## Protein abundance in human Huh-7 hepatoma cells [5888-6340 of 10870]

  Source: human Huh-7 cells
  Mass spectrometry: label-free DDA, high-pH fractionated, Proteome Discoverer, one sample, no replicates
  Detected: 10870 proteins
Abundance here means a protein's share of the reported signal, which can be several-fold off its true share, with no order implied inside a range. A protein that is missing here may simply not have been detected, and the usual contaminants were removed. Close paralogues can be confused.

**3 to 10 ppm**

| symbol | protein name |
| --- | --- |
| ABCC10 | ATP-binding cassette sub-family C member 10 |
| ABHD18 | Protein ABHD18 |
| ABHD5 | 1-acylglycerol-3-phosphate O-acyltransferase ABHD5 |
| ABRAXAS1 | BRCA1-A complex subunit Abraxas 1 |
| ABTB3 | Ankyrin repeat- and BTB/POZ domain-containing protein 3 |
| ACP6 | Lysophosphatidic acid phosphatase type 6 |
| ACSF3 | Malonate--CoA ligase ACSF3, mitochondrial |
| ADA | Adenosine deaminase |
| ADAM15 | Disintegrin and metalloproteinase domain-containing protein 15 |
| ADARB1 | Double-stranded RNA-specific editase 1 |
| ADAT3 | Probable inactive tRNA-specific adenosine deaminase-like protein 3 |
| AGPAT1 | 1-acyl-sn-glycerol-3-phosphate acyltransferase alpha |
| AGTRAP | Type-1 angiotensin II receptor-associated protein |
| ALKBH1 | Nucleic acid dioxygenase ALKBH1 |
| AMD1 | S-adenosylmethionine decarboxylase proenzyme |
| ANKRD11 | Ankyrin repeat domain-containing protein 11 |
| ANO1 | Anoctamin-1 |
| AP3M2 | AP-3 complex subunit mu-2 |
| AP4B1 | AP-4 complex subunit beta-1 |
| ARFRP1 | ADP-ribosylation factor-related protein 1 |
| ARHGAP11A | Rho GTPase-activating protein 11A |
| ARHGAP27 | Rho GTPase-activating protein 27 |
| ARHGAP32 | Rho GTPase-activating protein 32 |
| ARHGEF26 | Rho guanine nucleotide exchange factor 26 |
| ARHGEF4 | Rho guanine nucleotide exchange factor 4 |
| ARID5B | AT-rich interactive domain-containing protein 5B |
| ARL2 | ADP-ribosylation factor-like protein 2 |
| ARMC5 | Armadillo repeat-containing protein 5 |
| ARMC9 | LisH domain-containing protein ARMC9 |
| ASTE1 | Single-strand DNA endonuclease ASTE1 |
| ATF7 | Cyclic AMP-dependent transcription factor ATF-7 |
| ATG14 | Beclin 1-associated autophagy-related key regulator |
| ATL1 | Atlastin-1 |
| ATP11C | Phospholipid-transporting ATPase IG |
| ATP5MJ | ATP synthase F(0) complex subunit j, mitochondrial |
| ATP6V1B1 | V-type proton ATPase subunit B, kidney isoform |
| B3GALT6 | Beta-1,3-galactosyltransferase 6 |
| BAG4 | BAG family molecular chaperone regulator 4 |
| BANP | Protein BANP |
| BAP1 | Ubiquitin carboxyl-terminal hydrolase BAP1 |
| BCOR | BCL-6 corepressor |
| BDH1 | D-beta-hydroxybutyrate dehydrogenase, mitochondrial |
| BECN1 | Beclin-1 |
| BICRA | BRD4-interacting chromatin-remodeling complex-associated protein |
| BIN3 | Bridging integrator 3 |
| BLOC1S1 | Biogenesis of lysosome-related organelles complex 1 subunit 1 |
| BLTP2 | Bridge-like lipid transfer protein family member 2 |
| C11orf68 | UPF0696 protein C11orf68 |
| C12orf57 | Protein C10 |
| C14orf119 | Uncharacterized protein C14orf119 |
| C2CD2L | Phospholipid transfer protein C2CD2L |
| C2orf69 | Mitochondrial protein C2orf69 |
| C6orf47 | Uncharacterized protein C6orf47 |
| CA5B | Carbonic anhydrase 5B, mitochondrial |
| CALCOCO1 | Calcium-binding and coiled-coil domain-containing protein 1 |
| CASP8AP2 | CASP8-associated protein 2 |
| CBR4 | 3-oxoacyl-[acyl-carrier-protein] reductase |
| CCDC117 | Coiled-coil domain-containing protein 117 |
| CCDC14 | Coiled-coil domain-containing protein 14 |
| CCDC174 | Coiled-coil domain-containing protein 174 |
| CCM2 | Cerebral cavernous malformations 2 protein |
| CD302 | CD302 antigen |
| CDCA7 | Cell division cycle-associated protein 7 |
| CDIPT | CDP-diacylglycerol--inositol 3-phosphatidyltransferase |
| CDK10 | Cyclin-dependent kinase 10 |
| CEP97 | Centrosomal protein of 97 kDa |
| CERS4 | Ceramide synthase 4 |
| CFAP298 | Cilia- and flagella-associated protein 298 |
| CFAP97 | Cilia- and flagella-associated protein 97 |
| CHAC2 | Glutathione-specific gamma-glutamylcyclotransferase 2 |
| CHD5 | Chromodomain-helicase-DNA-binding protein 5 |
| CHD9 | Chromodomain-helicase-DNA-binding protein 9 |
| CHIC2 | Cysteine-rich hydrophobic domain-containing protein 2 |
| CHPT1 | Cholinephosphotransferase 1 |
| CIR1 | Corepressor interacting with RBPJ 1 |
| CKAP2L | Cytoskeleton-associated protein 2-like |
| CLASRP | CLK4-associating serine/arginine rich protein |
| CLCN5 | H(+)/Cl(-) exchange transporter 5 |
| CLYBL | Citramalyl-CoA lyase, mitochondrial |
| CNTNAP1 | Contactin-associated protein 1 |
| COMMD5 | COMM domain-containing protein 5 |
| COQ7 | NADPH-dependent 3-demethoxyubiquinone 3-hydroxylase, mitochondrial |
| COX11 | Cytochrome c oxidase assembly protein COX11, mitochondrial |
| COX7A2L | Cytochrome c oxidase subunit 7A2-like, mitochondrial |
| CPNE2 | Copine-2 |
| CRTC3 | CREB-regulated transcription coactivator 3 |
| CRYBG2 | Beta/gamma crystallin domain-containing protein 2 |
| CUTC | Copper homeostasis protein cutC homolog |
| CYB5R4 | Cytochrome b5 reductase 4 |
| CYP1A1 | Cytochrome P450 1A1 |
| CYTH1 | Cytohesin-1 |
| DACH1 | Dachshund homolog 1 |
| DALRD3 | DALR anticodon-binding domain-containing protein 3 |
| DCP2 | m7GpppN-mRNA hydrolase |
| DCTD | Deoxycytidylate deaminase |
| DCUN1D3 | DCN1-like protein 3 |
| DENND1A | DENN domain-containing protein 1A |
| DENND6A | Protein DENND6A |
| DEPDC5 | GATOR1 complex protein DEPDC5 |
| DGCR2 | Integral membrane protein DGCR2/IDD |
| DHX32 | Putative pre-mRNA-splicing factor ATP-dependent RNA helicase DHX32 |
| DMAC2L | ATP synthase subunit s, mitochondrial |
| DMXL2 | DmX-like protein 2 |
| DNAJB9 | DnaJ homolog subfamily B member 9 |
| DNASE2 | Deoxyribonuclease-2-alpha |
| DOCK11 | Dedicator of cytokinesis protein 11 |
| DPYSL4 | Dihydropyrimidinase-related protein 4 |
| DTNBP1 | Dysbindin |
| DUSP23 | Dual specificity protein phosphatase 23 |
| DYNC2H1 | Cytoplasmic dynein 2 heavy chain 1 |
| DYNC2I2 | Cytoplasmic dynein 2 intermediate chain 2 |
| ELP6 | Elongator complex protein 6 |
| EMC6 | ER membrane protein complex subunit 6 |
| ENC1 | Ectoderm-neural cortex protein 1 |
| ENTPD6 | Ectonucleoside triphosphate diphosphohydrolase 6 |
| EPG5 | Ectopic P granules protein 5 homolog |
| EPHA5 | Ephrin type-A receptor 5 |
| ERCC4 | DNA repair endonuclease XPF |
| EXOG | Nuclease EXOG, mitochondrial |
| F10 | Coagulation factor X |
| FAIM | Fas apoptotic inhibitory molecule 1 |
| FAM111B | Serine protease FAM111B |
| FANCG | Fanconi anemia group G protein |
| FBRSL1 | Fibrosin-1-like protein |
| FBXL15 | F-box/LRR-repeat protein 15 |
| FBXO28 | F-box only protein 28 |
| FGD3 | FYVE, RhoGEF and PH domain-containing protein 3 |
| FIG4 | Polyphosphoinositide phosphatase |
| FIZ1 | Flt3-interacting zinc finger protein 1 |
| FKRP | Ribitol 5-phosphate transferase FKRP |
| FMC1 | Protein FMC1 homolog |
| FOXA1 | Hepatocyte nuclear factor 3-alpha |
| FOXO3 | Forkhead box protein O3 |
| FPGT | Fucose-1-phosphate guanylyltransferase |
| FRA10AC1 | Protein FRA10AC1 |
| GATD1 | Glutamine amidotransferase-like class 1 domain-containing protein 1 |
| GCH1 | GTP cyclohydrolase 1 |
| GDE1 | Glycerophosphodiester phosphodiesterase 1 |
| GGNBP2 | Gametogenetin-binding protein 2 |
| GIGYF1 | GRB10-interacting GYF protein 1 |
| GIPC2 | PDZ domain-containing protein GIPC2 |
| GLCCI1 | Glucocorticoid-induced transcript 1 protein |
| GLCE | D-glucuronyl C5-epimerase |
| GLYCTK | Glycerate kinase |
| GOLT1B | Vesicle transport protein GOT1B |
| GPALPP1 | GPALPP motifs-containing protein 1 |
| GPATCH2 | G patch domain-containing protein 2 |
| GPN1 | GPN-loop GTPase 1 |
| GPX7 | Glutathione peroxidase 7 |
| HCFC2 | Host cell factor 2 |
| HMGN1 | Non-histone chromosomal protein HMG-14 |
| HPS1 | BLOC-3 complex member HPS1 |
| HPS5 | BLOC-2 complex member HPS5 |
| HSPB8 | Heat shock protein beta-8 |
| ICA1 | Islet cell autoantigen 1 |
| IFT74 | Intraflagellar transport protein 74 homolog |
| IGF1R | Insulin-like growth factor 1 receptor |
| IKBKE | Inhibitor of nuclear factor kappa-B kinase subunit epsilon |
| INPP5A | Inositol polyphosphate-5-phosphatase A |
| INPP5B | Type II inositol 1,4,5-trisphosphate 5-phosphatase |
| IRAK1 | Interleukin-1 receptor-associated kinase 1 |
| ISCA2 | Iron-sulfur cluster assembly 2 homolog, mitochondrial |
| ITGB3 | Integrin beta-3 |
| JTB | Protein JTB |
| JUNB | Transcription factor JunB |
| KBTBD11 | Kelch repeat and BTB domain-containing protein 11 |
| KLHL11 | Kelch-like protein 11 |
| KMT2C | Histone-lysine N-methyltransferase 2C |
| LAPTM4B | Lysosomal-associated transmembrane protein 4B |
| LDAH | Lipid droplet-associated hydrolase |
| LIAS | Lipoyl synthase, mitochondrial |
| LIMCH1 | LIM and calponin homology domains-containing protein 1 |
| LIMD2 | LIM domain-containing protein 2 |
| LMBRD2 | G-protein coupled receptor-associated protein LMBRD2 |
| LNX2 | Ligand of Numb protein X 2 |
| LRRC8E | Volume-regulated anion channel subunit LRRC8E |
| LTO1 | Protein LTO1 homolog |
| LZTR1 | Leucine-zipper-like transcriptional regulator 1 |
| LZTS2 | Leucine zipper putative tumor suppressor 2 |
| MAML1 | Mastermind-like protein 1 |
| MAP2K6 | Dual specificity mitogen-activated protein kinase kinase 6 |
| MAP7 | Ensconsin |
| MAPKAP1 | Target of rapamycin complex 2 subunit MAPKAP1 |
| MARCHF7 | E3 ubiquitin-protein ligase MARCHF7 |
| MBTPS1 | Membrane-bound transcription factor site-1 protease |
| MCL1 | Induced myeloid leukemia cell differentiation protein Mcl-1 |
| MCM9 | DNA helicase MCM9 |
| MEAF6 | Chromatin modification-related protein MEAF6 |
| MECOM | Histone-lysine N-methyltransferase MECOM |
| MED19 | Mediator of RNA polymerase II transcription subunit 19 |
| MED25 | Mediator of RNA polymerase II transcription subunit 25 |
| MEF2D | Myocyte-specific enhancer factor 2D |
| MERTK | Tyrosine-protein kinase Mer |
| METTL15 | 12S rRNA N(4)-cytidine methyltransferase METTL15 |
| METTL25B | Methyltransferase-like protein 25B |
| Mgu | Uroporphyrinogen-III synthase |
| MIB2 | E3 ubiquitin-protein ligase MIB2 |
| MKNK1 | MAP kinase-interacting serine/threonine-protein kinase 1 |
| MLPH | Melanophilin |
| MMADHC | Cobalamin trafficking protein CblD |
| MNT | Max-binding protein MNT |
| MON1B | Vacuolar fusion protein MON1 homolog B |
| MPHOSPH9 | M-phase phosphoprotein 9 |
| MPP7 | MAGUK p55 subfamily member 7 |
| MROH1 | Maestro heat-like repeat-containing protein family member 1 |
| MRPL14 | Large ribosomal subunit protein uL14m |
| MRPL35 | Large ribosomal subunit protein bL35m |
| MRS2 | Magnesium transporter MRS2 homolog, mitochondrial |
| MTIF3 | Translation initiation factor IF-3, mitochondrial |
| MTNAP1 | Mitochondrial nucleoid-associated protein 1 |
| MVB12B | Multivesicular body subunit 12B |
| MYBL2 | Myb-related protein B |
| MYO10 | Unconventional myosin-X |
| NAB1 | NGFI-A-binding protein 1 |
| NADK | NAD kinase |
| NAT14 | Probable N-acetyltransferase 14 |
| NBL1 | Neuroblastoma suppressor of tumorigenicity 1 |
| NCALD | Neurocalcin-delta |
| NCKAP5L | Nck-associated protein 5-like |
| NDUFAF5 | Arginine-hydroxylase NDUFAF5, mitochondrial |
| NDUFB1 | NADH dehydrogenase [ubiquinone] 1 beta subcomplex subunit 1 |
| NDUFS6 | NADH dehydrogenase [ubiquinone] iron-sulfur protein 6, mitochondrial |
| NEK4 | Serine/threonine-protein kinase Nek4 |
| NEK6 | Serine/threonine-protein kinase Nek6 |
| NFKBIB | NF-kappa-B inhibitor beta |
| NHLRC3 | NHL repeat-containing protein 3 |
| NKAP | NF-kappa-B-activating protein |
| NLRX1 | NLR family member X1 |
| NOL12 | Nucleolar protein 12 |
| NOPCHAP1 | NOP protein chaperone 1 |
| NR2C1 | Nuclear receptor subfamily 2 group C member 1 |
| NRM | Nurim |
| NRP2 | Neuropilin-2 |
| NSMAF | Protein FAN |
| NSMCE4A | Non-structural maintenance of chromosomes element 4 homolog A |
| NUDT4 | Diphosphoinositol polyphosphate phosphohydrolase 2 |
| NUF2 | Kinetochore protein Nuf2 |
| OGFOD3 | 2-oxoglutarate and iron-dependent oxygenase domain-containing protein 3 |
| OSGEPL1 | tRNA N6-adenosine threonylcarbamoyltransferase, mitochondrial |
| OXNAD1 | Oxidoreductase NAD-binding domain-containing protein 1 |
| PAPOLG | Poly(A) polymerase gamma |
| PCBP4 | Poly(rC)-binding protein 4 |
| PCSK6 | Proprotein convertase subtilisin/kexin type 6 |
| PDK1 | [Pyruvate dehydrogenase (acetyl-transferring)] kinase isozyme 1, mitochondrial |
| PDLIM3 | PDZ and LIM domain protein 3 |
| PDZD11 | PDZ domain-containing protein 11 |
| PDZD8 | PDZ domain-containing protein 8 |
| PER2 | Period circadian protein homolog 2 |
| PET100 | Protein PET100 homolog, mitochondrial |
| PGK2 | Phosphoglycerate kinase 2 |
| PHF19 | PHD finger protein 19 |
| PIMREG | Protein PIMREG |
| PKLR | Pyruvate kinase PKLR |
| PKMYT1 | Membrane-associated tyrosine- and threonine-specific cdc2-inhibitory kinase |
| PLA2G15 | Lysosomal phospholipase A and acyltransferase |
| PLXND1 | Plexin-D1 |
| PMF1 | Polyamine-modulated factor 1 |
| PMS2 | Mismatch repair endonuclease PMS2 |
| POLE2 | DNA polymerase epsilon subunit 2 |
| POLI | DNA polymerase iota |
| POMGNT1 | Protein O-linked-mannose beta-1,2-N-acetylglucosaminyltransferase 1 |
| POMK | Protein O-mannose kinase |
| POP4 | Ribonuclease P protein subunit p29 |
| POP5 | Ribonuclease P/MRP protein subunit POP5 |
| PPM1L | Protein phosphatase 1L |
| PPP1R37 | Protein phosphatase 1 regulatory subunit 37 |
| PPP2R5A | Serine/threonine-protein phosphatase 2A 56 kDa regulatory subunit alpha isoform |
| PPP2R5C | Serine/threonine-protein phosphatase 2A 56 kDa regulatory subunit gamma isoform |
| PPTC7 | Protein phosphatase PTC7 homolog |
| PRKAA2 | 5'-AMP-activated protein kinase catalytic subunit alpha-2 |
| PRMT9 | Protein arginine N-methyltransferase 9 |
| PROSER2 | Proline and serine-rich protein 2 |
| PRPS2 | Ribose-phosphate pyrophosphokinase 2 |
| PRTFDC1 | Phosphoribosyltransferase domain-containing protein 1 |
| PSMB8 | Proteasome subunit beta type-8 |
| PSMG3 | Proteasome assembly chaperone 3 |
| PTBP2 | Polypyrimidine tract-binding protein 2 |
| PTDSS2 | Phosphatidylserine synthase 2 |
| PTPN3 | Tyrosine-protein phosphatase non-receptor type 3 |
| PTPRJ | Receptor-type tyrosine-protein phosphatase eta |
| PTPRS | Receptor-type tyrosine-protein phosphatase S |
| R3HCC1 | R3H and coiled-coil domain-containing protein 1 |
| RAB20 | Ras-related protein Rab-20 |
| RAB6B | Ras-related protein Rab-6B |
| RABGAP1L | Rab GTPase-activating protein 1-like |
| RAD17 | Cell cycle checkpoint protein RAD17 |
| RAD54B | DNA repair and recombination protein RAD54B |
| RALGPS2 | Ras-specific guanine nucleotide-releasing factor RalGPS2 |
| RAP1GAP | Rap1 GTPase-activating protein 1 |
| RBM41 | RNA-binding protein 41 |
| RBM45 | RNA-binding protein 45 |
| RBMS1 | RNA-binding motif, single-stranded-interacting protein 1 |
| RERE | Arginine-glutamic acid dipeptide repeats protein |
| RFT1 | Man(5)GlcNAc(2)-PP-dolichol translocation protein RFT1 |
| RGP1 | RAB6A-GEF complex partner protein 2 |
| RGS12 | Regulator of G-protein signaling 12 |
| RHBDD3 | Rhomboid domain-containing protein 3 |
| RIC1 | Guanine nucleotide exchange factor subunit RIC1 |
| RIN1 | Ras and Rab interactor 1 |
| RMND5A | E3 ubiquitin-protein transferase RMND5A |
| RNASEH1 | Ribonuclease H1 |
| RNF11 | RING finger protein 11 |
| RNF13 | E3 ubiquitin-protein ligase RNF13 |
| RNF185 | E3 ubiquitin-protein ligase RNF185 |
| RNF187 | E3 ubiquitin-protein ligase RNF187 |
| RNF220 | E3 ubiquitin-protein ligase RNF220 |
| RNF34 | E3 ubiquitin-protein ligase RNF34 |
| RNF5 | E3 ubiquitin-protein ligase RNF5 |
| ROGDI | Protein rogdi homolog |
| RPS6KC1 | Ribosomal protein S6 kinase delta-1 |
| RRN3 | RNA polymerase I-specific transcription initiation factor RRN3 |
| RUSC1 | AP-4 complex accessory subunit RUSC1 |
| SAC3D1 | SAC3 domain-containing protein 1 |
| SAMD1 | Sterile alpha motif domain-containing protein 1 |
| SARG | Specifically androgen-regulated gene protein |
| SAT2 | Thialysine N-epsilon-acetyltransferase |
| SCARA3 | Scavenger receptor class A member 3 |
| SCYL3 | Protein-associating with the carboxyl-terminal domain of ezrin |
| SDC1 | Syndecan-1 |
| SELENON | Selenoprotein N |
| SELENOT | Thioredoxin reductase-like selenoprotein T |
| SEMA4G | Semaphorin-4G |
| SENP6 | Sentrin-specific protease 6 |
| SERGEF | Secretion-regulating guanine nucleotide exchange factor |
| SETD1B | Histone-lysine N-methyltransferase SETD1B |
| SFMBT1 | Scm-like with four MBT domains protein 1 |
| SFT2D2 | Vesicle transport protein SFT2B |
| SH3BP5L | SH3 domain-binding protein 5-like |
| SH3RF1 | E3 ubiquitin-protein ligase SH3RF1 |
| SH3TC1 | SH3 domain and tetratricopeptide repeat-containing protein 1 |
| SHPK | Sedoheptulokinase |
| SHPRH | E3 ubiquitin-protein ligase SHPRH |
| SIKE1 | Suppressor of IKBKE 1 |
| SKA3 | Spindle and kinetochore-associated protein 3 |
| SKI | Ski oncogene |
| SLC22A9 | Organic anion transporter 7 |
| SLC23A2 | Solute carrier family 23 member 2 |
| SLC2A13 | Proton myo-inositol cotransporter |
| SLC2A6 | Solute carrier family 2, facilitated glucose transporter member 6 |
| SLC7A11 | Cystine/glutamate transporter |
| SLF2 | SMC5-SMC6 complex localization factor protein 2 |
| SMAD1 | Mothers against decapentaplegic homolog 1 |
| SMAD5 | Mothers against decapentaplegic homolog 5 |
| SMPD2 | Sphingomyelin phosphodiesterase 2 |
| SMYD3 | Histone-lysine N-methyltransferase SMYD3 |
| SNRNP27 | U4/U6.U5 small nuclear ribonucleoprotein 27 kDa protein |
| SNUPN | Snurportin-1 |
| SORBS2 | Sorbin and SH3 domain-containing protein 2 |
| SP100 | Nuclear autoantigen Sp-100 |
| SRCIN1 | SRC kinase signaling inhibitor 1 |
| ST7 | Suppressor of tumorigenicity 7 protein |
| STARD3NL | STARD3 N-terminal-like protein |
| STK32C | Serine/threonine-protein kinase 32C |
| STX10 | Syntaxin-10 |
| STXBP6 | Syntaxin-binding protein 6 |
| SUCO | SUN domain-containing ossification factor |
| SULF2 | Extracellular sulfatase Sulf-2 |
| SYT11 | Synaptotagmin-11 |
| TADA2A | Transcriptional adapter 2-alpha |
| TADA2B | Transcriptional adapter 2-beta |
| TAF1C | TATA box-binding protein-associated factor RNA polymerase I subunit C |
| TAF5L | TAF5-like RNA polymerase II p300/CBP-associated factor-associated factor 65 kDa subunit 5L |
| TANGO6 | Transport and Golgi organization protein 6 homolog |
| TATDN3 | Deoxyribonuclease TATDN3 |
| TBC1D25 | TBC1 domain family member 25 |
| TBC1D2B | TBC1 domain family member 2B |
| TBCK | TBC domain-containing protein kinase-like protein |
| TDP1 | Tyrosyl-DNA phosphodiesterase 1 |
| TECPR2 | Tectonin beta-propeller repeat-containing protein 2 |
| TEFM | Transcription elongation factor, mitochondrial |
| TEX9 | Testis-expressed protein 9 |
| TFR2 | Transferrin receptor protein 2 |
| TGFB2 | Transforming growth factor beta-2 proprotein |
| TGFBR1 | TGF-beta receptor type-1 |
| TGFBRAP1 | Transforming growth factor-beta receptor-associated protein 1 |
| TGS1 | Trimethylguanosine synthase |
| THAP4 | Peroxynitrite isomerase THAP4 |
| THEM4 | Acyl-coenzyme A thioesterase THEM4 |
| TIMM22 | Mitochondrial import inner membrane translocase subunit Tim22 |
| TINF2 | TERF1-interacting nuclear factor 2 |
| TJP3 | Tight junction protein ZO-3 |
| TM7SF3 | Transmembrane 7 superfamily member 3 |
| TMC7 | Transmembrane channel-like protein 7 |
| TMCC1 | Transmembrane and coiled-coil domains protein 1 |
| TMEM115 | Transmembrane protein 115 |
| TMEM120A | Transmembrane protein 120A |
| TMEM128 | Transmembrane protein 128 |
| TMEM201 | Transmembrane protein 201 |
| TMEM222 | Transmembrane protein 222 |
| TMEM223 | Transmembrane protein 223 |
| TMEM256 | Transmembrane protein 256 |
| TMEM259 | Membralin |
| TMEM70 | Transmembrane protein 70, mitochondrial |
| TMOD1 | Tropomodulin-1 |
| TNK1 | Non-receptor tyrosine-protein kinase TNK1 |
| TNRC18 | Trinucleotide repeat-containing gene 18 protein |
| TP73 | Tumor protein p73 |
| TPBG | Trophoblast glycoprotein |
| TRAPPC5 | Trafficking protein particle complex subunit 5 |
| TREX1 | Three-prime repair exonuclease 1 |
| TRIM2 | Tripartite motif-containing protein 2 |
| TRIM21 | E3 ubiquitin-protein ligase TRIM21 |
| TRIM29 | Tripartite motif-containing protein 29 |
| TRIM62 | E3 ubiquitin-protein ligase TRIM62 |
| TRMT11 | tRNA (guanine(10)-N(2))-methyltransferase TRMT11 |
| TRMT13 | tRNA:m(4)X modification enzyme TRM13 homolog |
| TRNAU1AP | tRNA selenocysteine 1-associated protein 1 |
| TRUB2 | Pseudouridylate synthase TRUB2, mitochondrial |
| TSC22D2 | TSC22 domain family protein 2 |
| TSKU | Tsukushi |
| TTC3 | E3 ubiquitin-protein ligase TTC3 |
| TTC7A | Tetratricopeptide repeat protein 7A |
| TTN | Titin |
| TUFT1 | Tuftelin |
| TYW5 | tRNA wybutosine-synthesizing protein 5 |
| UBA52 | Ubiquitin-ribosomal protein eL40 fusion protein |
| UBD | Ubiquitin D |
| UBE2A | Ubiquitin-conjugating enzyme E2 A |
| UBE2L6 | Ubiquitin/ISG15-conjugating enzyme E2 L6 |
| UBN1 | Ubinuclein-1 |
| UBXN8 | UBX domain-containing protein 8 |
| UCK1 | Uridine-cytidine kinase 1 |
| ULK1 | Serine/threonine-protein kinase ULK1 |
| UQCC1 | Ubiquinol-cytochrome c reductase complex assembly factor 1 |
| USP22 | Ubiquitin carboxyl-terminal hydrolase 22 |
| USP33 | Ubiquitin carboxyl-terminal hydrolase 33 |
| UTP23 | rRNA-processing protein UTP23 homolog |
| VAMP5 | Vesicle-associated membrane protein 5 |
| VTI1A | Vesicle transport through interaction with t-SNAREs homolog 1A |
| WDR76 | WD repeat-containing protein 76 |
| WIPF1 | WAS/WASL-interacting protein family member 1 |
| WWOX | WW domain-containing oxidoreductase |
| XXYLT1 | Xyloside xylosyltransferase 1 |
| YIF1B | Protein YIF1B |
| YJU2B | Probable splicing factor YJU2B |
| ZBTB1 | Zinc finger and BTB domain-containing protein 1 |
| ZBTB2 | Zinc finger and BTB domain-containing protein 2 |
| ZBTB33 | Transcriptional regulator Kaiso |
| ZBTB38 | Zinc finger and BTB domain-containing protein 38 |
| ZCCHC7 | Zinc finger CCHC domain-containing protein 7 |
| ZCCHC9 | Zinc finger CCHC domain-containing protein 9 |
| ZDHHC6 | Palmitoyltransferase ZDHHC6 |
| ZFAND1 | AN1-type zinc finger protein 1 |
| ZFAND2B | AN1-type zinc finger protein 2B |
| ZFP36L1 | mRNA decay activator protein ZFP36L1 |
| ZKSCAN8 | Zinc finger protein with KRAB and SCAN domains 8 |
| ZNF16 | Zinc finger protein 16 |
| ZNF512B | Zinc finger protein 512B |
| ZNF564 | Zinc finger protein 564 |
| ZNF768 | Zinc finger protein 768 |
| ZNF771 | Zinc finger protein 771 |
| ZNF827 | Zinc finger protein 827 |
| ZYG11A | Protein zyg-11 homolog A |